Thr-Leu

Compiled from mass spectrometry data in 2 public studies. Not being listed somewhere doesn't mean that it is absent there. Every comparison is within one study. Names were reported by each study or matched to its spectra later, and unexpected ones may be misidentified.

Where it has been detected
  jejunum lumen (Homo sapiens): 1 study
  small intestine lumen (microbial community with Homo sapiens): 1 study
  stool (microbial community with Homo sapiens): 1 study